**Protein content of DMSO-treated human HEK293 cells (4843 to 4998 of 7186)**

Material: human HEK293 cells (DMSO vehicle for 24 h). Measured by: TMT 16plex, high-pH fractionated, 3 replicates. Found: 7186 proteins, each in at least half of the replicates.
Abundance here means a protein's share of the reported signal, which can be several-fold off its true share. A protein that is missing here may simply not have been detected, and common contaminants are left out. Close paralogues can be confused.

Ephrin type-B receptor 2 (EPHB2) [P29323]: 33 ppm; Constitutive coactivator of PPAR-gamma-like protein 2 (FAM120C) [Q9NX05]: 33 ppm; Transcription factor AP-2-alpha (TFAP2A) [P05549]: 33 ppm; Nuclear transcription factor Y subunit beta (NFYB) [P25208]: 33 ppm; Chromobox protein homolog 2 (CBX2) [Q14781]: 33 ppm; Alpha-1,3/1,6-mannosyltransferase ALG2 (ALG2) [Q9H553]: 33 ppm; Guanine nucleotide-binding protein subunit beta-4 (GNB4) [Q9HAV0]: 33 ppm; Endophilin-A1 (SH3GL2) [Q99962]: 33 ppm; Ubiquitin-like protein ISG15 (ISG15) [P05161]: 33 ppm; E3 SUMO-protein ligase PIAS1 (PIAS1) [O75925]: 33 ppm; Phospholipase DDHD1 (DDHD1) [Q8NEL9]: 33 ppm; Transforming acidic coiled-coil-containing protein 2 (TACC2) [O95359]: 33 ppm; Protein YIF1B (YIF1B) [Q5BJH7]: 33 ppm; Peroxisomal membrane protein PMP34 (SLC25A17) [O43808]: 33 ppm; UPF0488 protein C8orf33 (C8orf33) [Q9H7E9]: 33 ppm; Protein HID1 (HID1) [Q8IV36]: 33 ppm.
Zinc finger protein 330 (ZNF330) [Q9Y3S2]: 33 ppm; WASH complex subunit 2C (WASHC2C) [Q9Y4E1]: 33 ppm; SPRY domain-containing protein 7 (SPRYD7) [Q5W111]: 33 ppm; RNA-binding protein with multiple splicing 2 (RBPMS2) [Q6ZRY4]: 33 ppm; Inactive ubiquitin thioesterase OTULINL (OTULINL) [Q9NUU6]: 33 ppm; Carboxypeptidase E (CPE) [P16870]: 33 ppm; Iron-sulfur cluster assembly 2 homolog, mitochondrial (ISCA2) [Q86U28]: 33 ppm; Sorting nexin-7 (SNX7) [Q9UNH6]: 33 ppm; Cerebellar degeneration-related protein 2-like (CDR2L) [Q86X02]: 33 ppm; 1-acyl-sn-glycerol-3-phosphate acyltransferase epsilon (AGPAT5) [Q9NUQ2]: 33 ppm; Transcriptional coactivator YAP1 (YAP1) [P46937]: 33 ppm; MIF4G domain-containing protein (MIF4GD) [A9UHW6]: 33 ppm; Vitamin K epoxide reductase complex subunit 1-like protein 1 (VKORC1L1) [A0A3B3ISV4]: 33 ppm; Ubiquitin-fold modifier 1 (UFM1) [P61960]: 33 ppm; Saccharopine dehydrogenase-like oxidoreductase (SCCPDH) [Q8NBX0]: 33 ppm; Transcription factor E2F4 (E2F4) [Q16254]: 33 ppm.
mRNA decay activator protein ZFP36L2 (ZFP36L2) [P47974]: 33 ppm; Sentrin-specific protease 1 (SENP1) [Q9P0U3]: 33 ppm; tRNA (34-2'-O)-methyltransferase regulator WDR6 (WDR6) [Q9NNW5]: 33 ppm; Transcription factor Sp3 (SP3) [Q02447]: 33 ppm; Protein mono-ADP-ribosyltransferase PARP12 (PARP12) [Q9H0J9]: 33 ppm; TSC22 domain family protein 2 (TSC22D2) [O75157]: 33 ppm; Pantothenate kinase 3 (PANK3) [Q9H999]: 33 ppm; Fructose-bisphosphate aldolase C (ALDOC) [P09972]: 32 ppm; Pannexin-1 (PANX1) [Q96RD7]: 32 ppm; Zinc finger MYM-type protein 1 (ZMYM1) [Q5SVZ6]: 32 ppm; Death-associated protein kinase 1 (DAPK1) [P53355]: 32 ppm; Dual specificity protein kinase CLK3 (CLK3) [P49761]: 32 ppm; Zinc finger protein 629 (ZNF629) [Q9UEG4]: 32 ppm; Probable glutathione peroxidase 8 (GPX8) [Q8TED1]: 32 ppm; Nuclear receptor coactivator 1 (NCOA1) [Q15788]: 32 ppm; Vesicle transport protein USE1 (USE1) [Q9NZ43]: 32 ppm.
PRKCA-binding protein (PICK1) [Q9NRD5]: 32 ppm; Divergent protein kinase domain 2A (DIPK2A) [Q8NDZ4]: 32 ppm; ATPase PAAT (PAAT) [Q9H8K7]: 32 ppm; Alpha-1,2-mannosyltransferase ALG9 (ALG9) [Q9H6U8]: 32 ppm; Aftiphilin (AFTPH) [Q6ULP2]: 32 ppm; WW domain-containing adapter protein with coiled-coil (WAC) [Q9BTA9]: 32 ppm; Ubiquitin carboxyl-terminal hydrolase 36 (USP36) [Q9P275]: 32 ppm; RUN and FYVE domain-containing protein 2 (RUFY2) [Q8WXA3]: 32 ppm; E3 ubiquitin-protein ligase MGRN1 (MGRN1) [O60291]: 32 ppm; Cytoplasmic tRNA 2-thiolation protein 2 (CTU2) [Q2VPK5]: 32 ppm; R3H domain-containing protein 1 (R3HDM1) [Q15032]: 32 ppm; Oligosaccharyltransferase complex subunit OSTC (OSTC) [Q9NRP0]: 32 ppm; Type II inositol 1,4,5-trisphosphate 5-phosphatase (INPP5B) [P32019]: 32 ppm; Calcium load-activated calcium channel (TMCO1) [Q9UM00]: 32 ppm; Serine/threonine-protein kinase VRK2 (VRK2) [Q86Y07]: 32 ppm; Nuclear factor 1 B-type (NFIB) [O00712]: 32 ppm.
ATP-dependent DNA helicase DDX11 (DDX11) [Q96FC9]: 32 ppm; Receptor-type tyrosine-protein phosphatase alpha (PTPRA) [P18433]: 32 ppm; rRNA-processing protein FCF1 homolog (FCF1) [Q9Y324]: 32 ppm; U6 snRNA-associated Sm-like protein LSm6 (LSM6) [P62312]: 32 ppm; Mitochondrial mRNA pseudouridine synthase RPUSD3 (RPUSD3) [Q6P087]: 32 ppm; Argininosuccinate lyase (ASL) [P04424]: 32 ppm; Histone-lysine N-methyltransferase SETD7 (SETD7) [Q8WTS6]: 32 ppm; Complex III assembly factor LYRM7 (LYRM7) [Q5U5X0]: 32 ppm; Plakophilin-3 (PKP3) [Q9Y446]: 32 ppm; Protein FAM83G (FAM83G) [A6ND36]: 32 ppm; Protein FAM210A (FAM210A) [Q96ND0]: 32 ppm; Isochorismatase domain-containing protein 2 (ISOC2) [Q96AB3]: 32 ppm; Homeobox protein Hox-A10 (HOXA10) [P31260]: 32 ppm; Rab GTPase-activating protein 1-like (RABGAP1L) [Q5R372]: 32 ppm; Nuclear transcription factor Y subunit gamma (NFYC) [Q13952]: 32 ppm; Endoplasmic reticulum mannosyl-oligosaccharide 1,2-alpha-mannosidase (MAN1B1) [Q9UKM7]: 32 ppm.
Cytochrome P450 4X1 (CYP4X1) [Q8N118]: 32 ppm; RNA-binding protein 47 (RBM47) [A0AV96]: 32 ppm; Adenosine deaminase (ADA) [P00813]: 32 ppm; Derlin-1 (DERL1) [Q9BUN8]: 32 ppm; N-alpha-acetyltransferase 20 (NAA20) [P61599]: 32 ppm; Synaptophysin-like protein 1 (SYPL1) [Q16563]: 32 ppm; Calcineurin subunit B type 1 (PPP3R1) [P63098]: 32 ppm; Acetyl-coenzyme A transporter 1 (SLC33A1) [O00400]: 32 ppm; Grancalcin (GCA) [P28676]: 32 ppm; Nuclear receptor coactivator 6 (NCOA6) [Q14686]: 32 ppm; Nuclear cap-binding protein subunit 2 (NCBP2) [P52298]: 32 ppm; Low density lipoprotein receptor adapter protein 1 (LDLRAP1) [Q5SW96]: 32 ppm; Pseudouridylate synthase PUS7L (PUS7L) [Q9H0K6]: 32 ppm; Fanconi anemia group A protein (FANCA) [O15360]: 32 ppm; Protein Mis18-alpha (MIS18A) [Q9NYP9]: 32 ppm; DNA-directed RNA polymerase III subunit RPC8 (POLR3H) [Q9Y535]: 32 ppm.
Nuclear autoantigen Sp-100 (SP100) [P23497]: 32 ppm; Small ribosomal subunit protein uS14 (RPS29) [P62273]: 32 ppm; Phosphatidylcholine transfer protein (PCTP) [Q9UKL6]: 31 ppm; Protein GOLM2 (GOLM2) [Q6P4E1]: 31 ppm; Sterile alpha motif domain-containing protein 9 (SAMD9) [Q5K651]: 31 ppm; E3 SUMO-protein ligase ZBED1 (ZBED1) [O96006]: 31 ppm; Transmembrane emp24 domain-containing protein 3 (TMED3) [Q9Y3Q3]: 31 ppm; Ubiquitin-conjugating enzyme E2 B (UBE2B) [P63146]: 31 ppm; Delta(24)-sterol reductase (DHCR24) [Q15392]: 31 ppm; Zinc finger protein 460 (ZNF460) [Q14592]: 31 ppm; NFATC2-interacting protein (NFATC2IP) [Q8NCF5]: 31 ppm; AP-1 complex subunit gamma-like 2 (AP1G2) [O75843]: 31 ppm; Intraflagellar transport protein 56 (IFT56) [A0AVF1]: 31 ppm; Centrosomal protein of 44 kDa (CEP44) [Q9C0F1]: 31 ppm; Bifunctional 3'-5' exonuclease/ATP-dependent helicase WRN (WRN) [Q14191]: 31 ppm; Peroxisomal bifunctional enzyme (EHHADH) [Q08426]: 31 ppm.
ATP synthase subunit s, mitochondrial (DMAC2L) [Q99766]: 31 ppm; Cytochrome b5 (CYB5A) [P00167]: 31 ppm; Tyrosine-protein phosphatase non-receptor type substrate 1 (SIRPA) [P78324]: 31 ppm; POU domain, class 2, transcription factor 1 (POU2F1/POU2F3/POU2F2) [P14859]: 31 ppm; Multifunctional methyltransferase subunit TRM112-like protein (TRMT112) [Q9UI30]: 31 ppm; BRD4-interacting chromatin-remodeling complex-associated protein (BICRA) [Q9NZM4]: 31 ppm; Branched-chain-amino-acid aminotransferase, cytosolic (BCAT1) [P54687]: 31 ppm; ER lumen protein-retaining receptor 1 (KDELR1/KDELR2) [P24390]: 31 ppm; Protein spire homolog 1 (SPIRE1) [Q08AE8]: 31 ppm; Ubiquitin carboxyl-terminal hydrolase 28 (USP28) [Q96RU2]: 31 ppm; Translation factor GUF1, mitochondrial (GUF1) [Q8N442]: 31 ppm; Tumor protein D52 (TPD52) [P55327]: 31 ppm; Ubiquitin carboxyl-terminal hydrolase BAP1 (BAP1) [Q92560]: 31 ppm; F-box only protein 3 (FBXO3) [Q9UK99]: 31 ppm; Zinc finger protein 800 (ZNF800) [Q2TB10]: 31 ppm; Very-long-chain (3R)-3-hydroxyacyl-CoA dehydratase 2 (HACD2) [Q6Y1H2]: 31 ppm.
Nuclear factor 1 C-type (NFIC) [P08651]: 31 ppm; Receptor tyrosine-protein kinase erbB-2 (ERBB2) [P04626]: 31 ppm; Plexin-A1 (PLXNA1) [Q9UIW2]: 31 ppm; tRNA-splicing endonuclease subunit Sen34 (TSEN34) [Q9BSV6]: 31 ppm; Protein phosphatase 1 regulatory subunit 3D (PPP1R3D) [O95685]: 31 ppm; ADP-ribosylation factor-like protein 5B (ARL5B) [Q96KC2]: 31 ppm; Folylpolyglutamate synthase, mitochondrial (FPGS) [Q05932]: 31 ppm; Trafficking protein particle complex subunit 1 (TRAPPC1) [Q9Y5R8]: 31 ppm; ADP-ribosylation factor-like protein 6-interacting protein 6 (ARL6IP6) [Q8N6S5]: 31 ppm; E3 ubiquitin-protein ligase RNF185 (RNF185) [Q96GF1]: 31 ppm; Transcription elongation factor A protein-like 1 (TCEAL1) [Q15170]: 31 ppm; Eukaryotic translation initiation factor 5A-2 (EIF5A2) [Q9GZV4]: 31 ppm; 1-acyl-sn-glycerol-3-phosphate acyltransferase alpha (AGPAT1) [Q99943]: 31 ppm; Mannosyl-oligosaccharide 1,2-alpha-mannosidase IB (MAN1A2) [O60476]: 31 ppm; IQ calmodulin-binding motif-containing protein 1 (IQCB1) [Q15051]: 31 ppm; Abscission/NoCut checkpoint regulator (ZFYVE19) [Q96K21]: 31 ppm.
Prefoldin subunit 4 (PFDN4) [Q9NQP4]: 31 ppm; Transmembrane protein 201 (TMEM201) [Q5SNT2]: 30 ppm; Branched-chain alpha-ketoacid dehydrogenase kinase (BCKDK) [O14874]: 30 ppm; Histone deacetylase 4 (HDAC4) [P56524]: 30 ppm; BRI3-binding protein (BRI3BP) [Q8WY22]: 30 ppm; B-cell CLL/lymphoma 7 protein family member C (BCL7C) [Q8WUZ0]: 30 ppm; Dystrophia myotonica WD repeat-containing protein (DMWD) [Q09019]: 30 ppm; Protein IMPACT (IMPACT) [Q9P2X3]: 30 ppm; Cytochrome c oxidase assembly protein COX14 (COX14) [Q96I36]: 30 ppm; Protein CREG1 (CREG1) [O75629]: 30 ppm; UAP56-interacting factor (FYTTD1) [Q96QD9]: 30 ppm; U6 snRNA-associated Sm-like protein LSm8 (LSM8) [O95777]: 30 ppm.